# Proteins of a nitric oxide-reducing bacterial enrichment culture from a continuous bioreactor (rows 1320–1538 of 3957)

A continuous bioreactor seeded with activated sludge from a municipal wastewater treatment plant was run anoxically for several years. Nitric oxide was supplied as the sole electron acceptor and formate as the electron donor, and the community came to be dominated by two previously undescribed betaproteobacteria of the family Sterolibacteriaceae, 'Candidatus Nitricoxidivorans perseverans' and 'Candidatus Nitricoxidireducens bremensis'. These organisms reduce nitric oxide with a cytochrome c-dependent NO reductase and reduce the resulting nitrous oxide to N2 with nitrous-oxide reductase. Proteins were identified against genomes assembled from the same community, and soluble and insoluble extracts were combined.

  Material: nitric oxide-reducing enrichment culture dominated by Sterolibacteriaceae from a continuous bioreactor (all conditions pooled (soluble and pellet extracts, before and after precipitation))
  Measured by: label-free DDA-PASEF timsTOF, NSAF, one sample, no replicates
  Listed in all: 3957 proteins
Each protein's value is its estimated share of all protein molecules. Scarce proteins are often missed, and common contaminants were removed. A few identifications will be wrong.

OEL49_17200 (Rne/Rng family ribonuclease [bin7]): 150 ppm; OHM77_04995 (aspartate aminotransferase family protein [bin1]): 150 ppm; OHM77_13500 (protein-L-isoaspartate(D-aspartate) O-methyltransferase [bin1]): 150 ppm; OHM77_05185 (Antitoxin): 150 ppm; OHM77_05725 (NapC/NirT family cytochrome c [bin1]): 150 ppm; OHM77_08065 (nicotinate-nucleotide adenylyltransferase [bin1]): 150 ppm; OHM77_04595 (lipoprotein-releasing ABC transporter ATP-binding protein LolD [bin1]): 150 ppm; OHM77_07835 (carbonic anhydrase family protein [bin1]): 150 ppm; OEL49_13675 (50S ribosomal protein L1 [bin7]): 150 ppm; OEL86_01805 (CTP synthase [bin6]): 150 ppm; OEL20_12175 (CTP synthase [bin2]): 150 ppm; OEL86_16470 (hypothetical protein [bin6]): 150 ppm; OHM77_00355 (Tetratricopeptide repeat protein): 150 ppm; OHM77_06020 (nitrous oxide reductase family maturation protein NosD [bin1]): 150 ppm; OHM77_03515 (squalene synthase HpnC [bin1]): 150 ppm; OEL20_19325 (polyphosphate:AMP phosphotransferase [bin2]): 150 ppm; OHM77_10190 (type II toxin-antitoxin system RelE/ParE family toxin [bin1]): 150 ppm; OEL88_11635 (endopeptidase La [bin5]): 150 ppm; OHM77_04335 (prephenate dehydrogenase/arogenate dehydrogenase family protein [bin1]): 150 ppm; OHM77_05330 (16S rRNA pseudouridine(516) synthase [bin1]): 150 ppm.
OHM77_04520 (iron-sulfur cluster assembly accessory protein [bin1]): 150 ppm; OHM77_12355 (serine/threonine-protein kinase [bin1]): 150 ppm; OEL53_06465 (adenylyl-sulfate reductase subunit alpha [bin8]): 150 ppm; OEL86_17285 (30S ribosomal protein S11 [bin6]): 150 ppm; OEL20_11535 (30S ribosomal protein S11 [bin2]): 150 ppm; OHM77_08335 (Txe/YoeB family addiction module toxin [bin1]): 150 ppm; OHM77_00900 (DUF4265 domain-containing protein [bin1]): 150 ppm; OHM77_00975 (HsdR family type I site-specific deoxyribonuclease [bin1]): 150 ppm; OHM77_01980 (type II toxin-antitoxin system RelE/ParE family toxin [bin1]): 150 ppm; OHM77_04515 (cobyrinate a,c-diamide synthase [bin1]): 150 ppm; OHM77_06045 (response regulator transcription factor [bin1]): 150 ppm; OEL88_11480 (phasin family protein [bin5]): 150 ppm; OHM77_02475 (AmmeMemoRadiSam system protein A [bin1]): 150 ppm; OHM77_12110 (LPS export ABC transporter periplasmic protein LptC [bin1]): 150 ppm; OHM77_13355 (phosphate ABC transporter ATP-binding protein PstB [bin1]): 150 ppm; OHM77_01470 (nitronate monooxygenase [bin1]): 150 ppm; OHM77_12310 (Uncharacterized protein): 150 ppm; OHM77_00650 (DUF533 domain-containing protein [bin1]): 150 ppm; OEL88_03300 (phosphomethylpyrimidine synthase ThiC [bin5]): 150 ppm; OHM77_12410 (glycosyltransferase family 2 protein [bin1]): 150 ppm.
OEL83_10360 (FKBP-type peptidyl-prolyl cis-trans isomerase [bin3]): 150 ppm; OEL86_08610 (FAD-dependent oxidoreductase [bin6]): 150 ppm; OEL88_14480 (phosphoribosylamine--glycine ligase [bin5]): 150 ppm; OHM77_04210 (2-oxoglutarate dehydrogenase E1 component [bin1]): 150 ppm; OEL83_13710 (cache domain-containing protein [bin3]): 150 ppm; OHM77_03345 (ACP S-malonyltransferase [bin1]): 150 ppm; OHM77_12155 (bifunctional aldolase/short-chain dehydrogenase [bin1]): 150 ppm; OEL53_06030 (FAD-dependent oxidoreductase [bin8]): 150 ppm; OEL86_02310 (endopeptidase La [bin6]): 150 ppm; OHM77_07350 (PilZ domain-containing protein): 150 ppm; OHM77_11475 (deoxyguanosinetriphosphate triphosphohydrolase [bin1]): 150 ppm; OHM77_08420 (DNA-processing protein DprA [bin1]): 150 ppm; OHM77_09760 (HPr(Ser) kinase/phosphatase [bin1]): 150 ppm; OHM77_13250 (EAL domain-containing protein [bin1]): 150 ppm; OHM77_09115 (UDP-N-acetylmuramate:L-alanyl-gamma-D-glutamyl- meso-diaminopimelate ligase [bin1]): 150 ppm; OHM77_06555 (thioredoxin family protein [bin1]): 150 ppm; OEL53_10070 (NADP-dependent isocitrate dehydrogenase [bin8]): 150 ppm; OHM77_11550 (preprotein translocase subunit SecE [bin1]): 140 ppm; OEL83_08695 (30S ribosomal protein S1 [bin3]): 140 ppm; OHM77_08020 (THUMP domain-containing protein [bin1]): 140 ppm.
OHM77_10700 (cytochrome c maturation protein CcmE [bin1]): 140 ppm; OHM77_07675 (CBS domain-containing protein [bin1]): 140 ppm; OHM77_04830 (phosphoribosylanthranilate isomerase [bin1]): 140 ppm; OEL88_10440 (30S ribosomal protein S2 [bin5]): 140 ppm; OEL86_05315 (RNA polymerase sigma factor RpoD [bin6]): 140 ppm; OHM77_10610 (CHAT domain-containing protein [bin1]): 140 ppm; OHM77_08385 (response regulator [bin1]): 140 ppm; OEL20_00760 (phosphomethylpyrimidine synthase ThiC [bin2]): 140 ppm; OHM77_13300 (phosphoglucosamine mutase [bin1]): 140 ppm; OEL88_06310 (6-phosphofructokinase [bin5]): 140 ppm; OHM77_13305 (response regulator [bin1]): 140 ppm; OHM77_01495 (primosomal replication protein N [bin1]): 140 ppm; OHM77_13310 (HDOD domain-containing protein [bin1]): 140 ppm; OHM77_02565 (decarboxylating 6-phosphogluconate dehydrogenase [bin1]): 140 ppm; OEL90_05790 (peptidoglycan-binding protein [bin4]): 140 ppm; OEL83_18800 (glycerol dehydrogenase [bin3]): 140 ppm; OHM77_11375 (diaminopimelate epimerase [bin1]): 140 ppm; OEL49_10020 (rod shape-determining protein [bin7]): 140 ppm; OEL86_12580 (preprotein translocase subunit SecA [bin6]): 140 ppm; OHM77_01420 (quinone-dependent dihydroorotate dehydrogenase [bin1]): 140 ppm.
OEL49_04275 (30S ribosomal protein S1 [bin7]): 140 ppm; OHM77_08455 (mannose-1-phosphate guanylyltransferase/mannose-6-phosphate isomerase [bin1]): 140 ppm; OHM77_12075 (indole-3-glycerol phosphate synthase TrpC [bin1]): 140 ppm; OHM77_05955 (TolC family outer membrane protein [bin1]): 140 ppm; OHM77_12960 (cbb3-type cytochrome oxidase assembly protein CcoS [bin1]): 140 ppm; OEL88_11500 (ATP-dependent chaperone ClpB [bin5]): 140 ppm; OHM77_04365 (TRZ/ATZ family hydrolase [bin1]): 140 ppm; OEL49_06590 (DUF3149 domain-containing protein [bin7]): 140 ppm; OHM77_03205 (TatD family hydrolase [bin1]): 140 ppm; OHM77_03640 (selenide, water dikinase SelD [bin1]): 140 ppm; OHM77_00360 (type II secretion system F family protein [bin1]): 140 ppm; OEL83_18450 (ferredoxin [bin3]): 140 ppm; OHM77_02575 (translational GTPase TypA [bin1]): 140 ppm; OEL49_10175 (F0F1 ATP synthase subunit beta [bin7]): 140 ppm; OEL20_18485 (outer membrane protein assembly factor BamA [bin2]): 140 ppm; OHM77_13470 (phenylalanine--tRNA ligase subunit alpha [bin1]): 140 ppm; OEL83_07495 (AMP-binding protein [bin3]): 140 ppm; OEL83_19620 (50S ribosomal protein L2 [bin3]): 140 ppm; OHM77_03500 (ATP-dependent Clp endopeptidase proteolytic subunit ClpP [bin1]): 140 ppm; OHM77_13400 (NADH-quinone oxidoreductase subunit NuoE [bin1]): 140 ppm.
OHM77_10605 (quinolinate synthase NadA [bin1]): 140 ppm; OHM77_09775 (RNA polymerase factor sigma-54 [bin1]): 140 ppm; OHM77_06845 (Uncharacterized protein): 140 ppm; OHM77_10515 (radical SAM protein [bin1]): 140 ppm; OHM77_03135 (aminomethyl-transferring glycine dehydrogenase [bin1]): 140 ppm; OHM77_12630 (DUF3106 domain-containing protein [bin1]): 140 ppm; OHM77_12895 (isoleucine--tRNA ligase [bin1]): 140 ppm; OEL86_11510 (electron transfer flavoprotein subunit beta/FixA family protein [bin6]): 140 ppm; OEL88_02490 (arginine--tRNA ligase [bin5]): 140 ppm; OEL90_12685 (50S ribosomal protein L2 [bin4]): 140 ppm; OEL83_14210 (basic amino acid ABC transporter substrate-binding protein [bin3]): 140 ppm; OEL83_02410 (ATP synthase F1 subunit gamma [bin3]): 140 ppm; OHM77_01800 (alanine racemase [bin1]): 140 ppm; OEL90_13985 (F0F1 ATP synthase subunit alpha [bin4]): 140 ppm; OHM77_01505 (HDOD domain-containing protein [bin1]): 140 ppm; OHM77_06815 (AAA family ATPase [bin1]): 140 ppm; OHM77_07790 (ribonuclease PH [bin1]): 140 ppm; OHM77_04250 (aldolase/citrate lyase family protein [bin1]): 140 ppm; OHM77_12880 (2-oxoacid:ferredoxin oxidoreductase subunit beta [bin1]): 140 ppm; OHM77_04095 (L-threonylcarbamoyladenylate synthase [bin1]): 130 ppm.
OEL88_08315 (outer membrane lipid asymmetry maintenance protein MlaD [bin5]): 130 ppm; OHM77_02415 (type II toxin-antitoxin system VapB family antitoxin [bin1]): 130 ppm; OEL20_01445 (preprotein translocase subunit SecA [bin2]): 130 ppm; OEL49_13665 (50S ribosomal protein L7/L12 [bin7]): 130 ppm; OHM77_07795 (RdgB/HAM1 family non-canonical purine NTP pyrophosphatase [bin1]): 130 ppm; OHM77_06655 (extracellular solute-binding protein [bin1]): 130 ppm; OEL86_08295 (acetolactate synthase 3 catalytic subunit [bin6]): 130 ppm; OHM77_09390 (DUF3683 domain-containing protein [bin1]): 130 ppm; OHM77_02705 (RnfH family protein [bin1]): 130 ppm; OHM77_10645 (YfiR family protein [bin1]): 130 ppm; OHM77_07885 (glutamate-1-semialdehyde 2,1-aminomutase [bin1]): 130 ppm; OEL86_11275 (pyruvate, phosphate dikinase [bin6]): 130 ppm; OHM77_00570 (efflux RND transporter periplasmic adaptor subunit [bin1]): 130 ppm; OHM77_08730 (Uncharacterized protein): 130 ppm; OHM77_12380 (cyclic nucleotide-binding domain-containing protein [bin1]): 130 ppm; OHM77_00675 (LysR family transcriptional regulator [bin1]): 130 ppm; OEL20_12965 (acetolactate synthase 3 catalytic subunit [bin2]): 130 ppm; OHM77_03990 (succinyldiaminopimelate transaminase [bin1]): 130 ppm; OEL83_00575 (sulfide/dihydroorotate dehydrogenase-like FAD/NAD-binding protein [bin3]): 130 ppm; OHM77_11425 (diaminopimelate decarboxylase [bin1]): 130 ppm.
OHM77_08245 (formyltetrahydrofolate deformylase [bin1]): 130 ppm; OEL49_05295 (ATP-dependent chaperone ClpB [bin7]): 130 ppm; OEL49_04380 (integration host factor subunit alpha [bin7]): 130 ppm; OHM77_11505 (response regulator transcription factor [bin1]): 130 ppm; OEL86_10830 (argininosuccinate synthase [bin6]): 130 ppm; OEL88_09620 (cold-shock protein [bin5]): 130 ppm; OEL86_13835 (c-type cytochrome [bin6]): 130 ppm; OHM77_00090 (AAA family ATPase [bin1]): 130 ppm; OHM77_05825 (phosphoribosylformylglycinamidine cyclo-ligase [bin1]): 130 ppm; OEL86_02180 (integration host factor subunit alpha [bin6]): 130 ppm; OEL20_12430 (integration host factor subunit alpha [bin2]): 130 ppm; OEL88_14965 (integration host factor subunit alpha [bin5]): 130 ppm; OHM77_04590 (type II toxin-antitoxin system VapC family toxin [bin1]): 130 ppm; OEL20_12350 (outer membrane protein assembly factor BamC [bin2]): 130 ppm; OEL88_15160: 130 ppm; OEL49_13495 (DNA-directed RNA polymerase subunit alpha [bin7]): 130 ppm; OHM77_10835 (molybdopterin-synthase adenylyltransferase MoeB [bin1]): 130 ppm; OEL88_05455 (triose-phosphate isomerase [bin5]): 130 ppm; OHM77_11270 (TonB C-terminal domain-containing protein [bin1]): 130 ppm; OEL20_02205 (nitrite reductase [bin2]): 130 ppm.
OEL53_11310 (50S ribosomal protein L2 [bin8]): 130 ppm; OHM77_03265 (pyridoxine 5'-phosphate synthase [bin1]): 130 ppm; OHM77_10450 (DegT/DnrJ/EryC1/StrS family aminotransferase [bin1]): 130 ppm; OHM77_02810 (cation-translocating P-type ATPase [bin1]): 130 ppm; OEL83_19700 (50S ribosomal protein L15 [bin3]): 130 ppm; OEL83_02665 (phage shock protein PspA [bin3]): 130 ppm; OEL83_19585 (30S ribosomal protein S7 [bin3]): 130 ppm; OHM77_02455 (bifunctional diguanylate cyclase/phosphodiesterase [bin1]): 130 ppm; OHM77_01605 (type I-C CRISPR-associated protein Cas5c [bin1]): 130 ppm; OHM77_12160 (ATP-binding protein [bin1]): 130 ppm; OEL88_09000 (hypothetical protein [bin5]): 130 ppm; OHM77_00260 (EAL domain-containing protein [bin1]): 130 ppm; OEL49_04245 (OmpA family protein [bin7]): 130 ppm; OHM77_09720 (DUF1840 domain-containing protein [bin1]): 130 ppm; OHM77_02185 (heparinase II/III family protein [bin1]): 130 ppm; OEL86_16685 (ParB/RepB/Spo0J family partition protein [bin6]): 130 ppm; OHM77_05030 (3-deoxy-manno-octulosonate cytidylyltransferase [bin1]): 130 ppm; OHM77_10970 (prepilin-type N-terminal cleavage/methylation domain-containing protein [bin1]): 130 ppm; OEL88_07850 (thiosulfate oxidation carrier complex protein SoxZ [bin5]): 130 ppm; OHM77_06765 (UDP-N-acetylglucosamine 1-carboxyvinyltransferase [bin1]): 130 ppm.
OHM77_00395 (response regulator [bin1]): 130 ppm; OHM77_08480 (endonuclease/exonuclease/phosphatase family protein [bin1]): 130 ppm; OEL88_16380 (proline--tRNA ligase [bin5]): 130 ppm; OHM77_03875 (23S rRNA pseudouridine(1911/1915/1917) synthase RluD [bin1]): 130 ppm; OEL88_14265 (malate dehydrogenase [bin5]): 130 ppm; OHM77_04420 (PAS domain S-box protein [bin1]): 130 ppm; OHM77_05510 (flagellar assembly protein FliH [bin1]): 130 ppm; OHM77_00250 (ATPase, T2SS/T4P/T4SS family [bin1]): 130 ppm; OEL83_07715 (sn-glycerol-3-phosphate ABC transporter substrate-binding protein UgpB [bin3]): 130 ppm; OHM77_10285 (DNA polymerase I [bin1]): 120 ppm; OHM77_12035 (cell division protein FtsA [bin1]): 120 ppm; OHM77_10130 (nicotinate-nucleotide--dimethylbenzimidazole phosphoribosyltransferase [bin1]): 120 ppm; OHM77_03305 (SoxR reducing system RseC family protein [bin1]): 120 ppm; OEL83_19550 (50S ribosomal protein L11 [bin3]): 120 ppm; OHM77_08825 (heavy metal translocating P-type ATPase [bin1]): 120 ppm; OEL88_09870 (peptidylprolyl isomerase [bin5]): 120 ppm; OHM77_12025 (D-alanine--D-alanine ligase [bin1]): 120 ppm; OEL90_13995 (F0F1 ATP synthase subunit B [bin4]): 120 ppm; OHM77_09815 (site-specific DNA-methyltransferase [bin1]): 120 ppm; OEL83_09880 (aldehyde ferredoxin oxidoreductase [bin3]): 120 ppm.
OEL86_10645 (NAD(P)/FAD-dependent oxidoreductase [bin6]): 120 ppm; OHM77_12955 (heavy metal translocating P-type ATPase [bin1]): 120 ppm; OHM77_03065 (ATP-binding protein [bin1]): 120 ppm; OHM77_07665 (glycine--tRNA ligase subunit alpha [bin1]): 120 ppm; OHM77_09070 (efflux RND transporter periplasmic adaptor subunit [bin1]): 120 ppm; OEL49_11540 (IMP dehydrogenase [bin7]): 120 ppm; OHM77_10675 (cell division protein ZapD [bin1]): 120 ppm; OEL83_06715 (hypothetical protein [bin3]): 120 ppm; OEL88_05265 (dissimilatory-type sulfite reductase subunit alpha [bin5]): 120 ppm; OEL83_02290 (thioredoxin [bin3]): 120 ppm; OHM77_07500 (ParA family protein [bin1]): 120 ppm; OHM77_06365 (uroporphyrinogen-III synthase [bin1]): 120 ppm; OEL90_11360 (50S ribosomal protein L31 [bin4]): 120 ppm; OEL20_06295 (tetratricopeptide repeat protein [bin2]): 120 ppm; OHM77_11465 (shikimate kinase [bin1]): 120 ppm; OEL88_13795 (chemotaxis protein CheA [bin5]): 120 ppm; OEL88_00135 (cation acetate symporter [bin5]): 120 ppm; OHM77_12460 (ABC transporter ATP-binding protein [bin1]): 120 ppm; OHM77_12015 (UDP-N-acetylmuramate--L-alanine ligase [bin1]): 120 ppm.